## Centrosomal protein of 164 kDa (CEP164), Homo sapiens [Q9UPV0]

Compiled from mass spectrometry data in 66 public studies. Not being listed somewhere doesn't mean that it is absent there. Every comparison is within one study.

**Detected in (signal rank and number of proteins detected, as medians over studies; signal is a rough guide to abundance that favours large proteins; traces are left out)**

lymph: no. 110 of 250 (1 study)
menstrual blood-derived mesenchymal stem cells: no. 420 of 1300 (1 study)
hair shaft: no. 260 of 440 (1 study)
A549 cells (Homo sapiens with Influenza B virus): no. 1400 of 5300 (1 study)
enteroids: no. 1700 of 6300 (1 study)
adrenal gland: no. 1700 of 6300 (1 study)
anus: no. 1100 of 2600 (1 study)
skeletal muscle myotubes: no. 1500 of 3600 (1 study)
pancreatic cancer cells: no. 2100 of 6300 (1 study)
peripheral blood leukemia cells: no. 2000 of 5700 (2 studies, 1900 to 2200)
pancreas: no. 1400 of 2600 (2 studies, 1300 to 1500)
A549-ACE2 cells: no. 2100 of 5700 (1 study)
Caco-2 cells: no. 1600 of 2700 (2 studies)
OE33 cells: no. 1900 of 3700 (1 study)
SEM cells: no. 3000 of 8100 (1 study)
hepatocyte spheroids: no. 2000 of 3700 (1 study)
SK-BR-3 cells: no. 1900 of 3200 (1 study)
H4 neuroglioma cells: no. 2000 of 3500 (1 study)
QH cells: no. 2000 of 3500 (1 study)
NT2-D1 cells: no. 2600 of 4800 (1 study)
PANC-1 cells: no. 3500 of 8600 (1 study)
hepatocytes: no. 2400 of 4100 (1 study)
KBM-7 cells: no. 3400 of 7500 (1 study)
SUM159PT cells: no. 3100 of 6200 (2 studies, 2000 to 4100)
mesenchymal stem cells: no. 3500 of 6900 (2 studies, 3300 to 3700)
SaOS-2 cells: no. 3600 of 7000 (1 study)
HEK293T cells: no. 3600 of 6300 (3 studies, 3400 to 4100)
intestinal epithelial cell monolayers: no. 3400 of 5500 (1 study)
THP-1 cells: no. 3400 of 5100 (1 study)
D283 Med cells: no. 4900 of 9600 (1 study)
iPSC-derived cardiomyocytes: no. 4000 of 6000 (1 study)
cultured cancer cells: no. 4900 of 8300 (1 study)
HepG2 cells: no. 5000 of 8200 (1 study)
lentoid bodies: no. 5200 of 8700 (1 study)
RC-K8 cells: no. 4900 of 7800 (1 study)
SU.86.86 cells: no. 5000 of 7900 (1 study)
JJN-3 cells: no. 5200 of 8400 (1 study)
SH-SY5Y cells: no. 4900 of 7500 (3 studies, 910 to 5900)
1321N1 cells: no. 6000 of 11000 (1 study)
gastric cancer cell lines: no. 5200 of 7500 (1 study)
iPSC-derived retinal pigment epithelium: no. 5200 of 7600 (1 study)
NCI-H929 cells: no. 5600 of 8500 (1 study)
LS180 cells: no. 6700 of 11000 (1 study)
MDA-MB-468 cells: no. 6700 of 11000 (1 study)
HT-1080 cells: no. 6200 of 8900 (1 study)
SK-MEL-28 cells: no. 6900 of 11000 (1 study)

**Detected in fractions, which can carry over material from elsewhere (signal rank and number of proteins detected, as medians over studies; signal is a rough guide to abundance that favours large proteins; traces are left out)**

KE-37 cells, centrosomes: no. 260 of 3000 (1 study)
naive pluripotent stem cells, chromatin: no. 1400 of 5600 (1 study)

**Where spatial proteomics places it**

mitochondrion (UniProt gives cytoplasm and cytoskeleton): NCI-H1568 cells, NCI-H727 cells
centrosome: HEK293 cells
nucleus: HEK293 cells

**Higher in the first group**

EBV infection (2 days) vs uninfected — primary B cells isolated from human peripheral blood and cultured — 1.4x (n=3)
MG132 vs DMSO in complete medium — human HEK293T cells — 2.2x (n=4)
8 uM Bortezomib (4 h) vs untreated, proliferative cells — human IMR90 lung fibroblasts — 1.8x (n=4)
8 uM Bortezomib (4 h) vs untreated, senescent cells — human IMR90 lung fibroblasts — 1.7x (n=4)
day 4 vs day 0 of neuronal differentiation — H9 human embryonic stem cells differentiating into induced neurons by NGN2 induction — 1.6x (n=2)
day 6 vs day 0 of neuronal differentiation — H9 human embryonic stem cells differentiating into induced neurons by NGN2 induction — 1.8x (n=2)
day 12 vs day 0 of neuronal differentiation — H9 human embryonic stem cells differentiating into induced neurons by NGN2 induction — 1.8x (n=2)
tRNALeu(TAA) transfection vs no tRNA, both with 100 nM camptothecin — human TOV-112D ovarian cancer cells treated with transfection reagent — 1.9x (n=3)

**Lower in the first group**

cysteine-free medium vs complete medium (24 h) — human HEK293T cells — 1.5x (n=4)
day 8 vs day 0 of neuronal differentiation — H9 human embryonic stem cells differentiating into induced neurons by NGN2 induction — 1.5x (n=2)
day 10 vs day 0 of neuronal differentiation — H9 human embryonic stem cells differentiating into induced neurons by NGN2 induction — 2.2x (n=2)
day 11 of differentiation vs day 0 iPSCs — human Ff-I01 iPSCs differentiated into hepatocyte-like cells in 2D culture — 1.6x (n=3)
WEHI-092 (6 h) vs DMSO — human MDA-MB-231 breast cancer cells — 2.6x (n=5)
5 uM brequinar (7 days) vs DMSO — human PaTu-8902 pancreatic cancer cells — 1.6x (n=3)
hypoxia vs normoxia, both at pH 6.4 — human SW1222 colorectal cancer cells — 2.2x (n=3)
acidic pH 6.4 vs pH 7.4, both in hypoxia — human SW1222 colorectal cancer cells — 1.8x (n=3)

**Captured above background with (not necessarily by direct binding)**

HA-GABARAP-L2 S87/88A pull-down vs HA-only control — anti-HA pull-downs from human HEK293T cells — quantified only in S87/88A (n=3)

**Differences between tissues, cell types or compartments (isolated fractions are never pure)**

FOXJ1-positive vs FOXJ1-negative epithelium — laser-microdissected epithelial cells from human fallopian tube lesions and high-grade serous carcinoma — 2.4x higher (n=25)
microsomes vs cell lysate — human HEK293T cells expressing cleavable epitope-tagged REEP5 — 1.5x higher (n=3)
microsomes vs cell lysate — human HEK293T cells expressing cleavable epitope-tagged SEC61b — 1.6x higher (n=3)

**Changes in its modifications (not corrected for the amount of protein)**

S359 phosphorylation (Q9UPV0): vvDD-IL2 vaccinia virus infection vs mock — human PANC-1 pancreatic carcinoma cells — 1.4x lower (n=4)
S359 phosphorylation (Q9UPV0): copanlisib plus subasumstat (24 h) vs vehicle control (24 h) — human pancreatic ductal adenocarcinoma cells — 1.7x higher (n=3)
S407 phosphorylation (Q9UPV0): vvDD-IL2 vaccinia virus infection vs mock — human PANC-1 pancreatic carcinoma cells — 1.5x lower (n=4)
S407 phosphorylation (Q9UPV0): copanlisib plus subasumstat (24 h) vs vehicle control (24 h) — human pancreatic ductal adenocarcinoma cells — 2.1x higher (n=3)
S430 phosphorylation (Q9UPV0): 10% serum (10 min) vs untreated — human cardiac myocytes (HCM) in culture — 6x lower (n=4)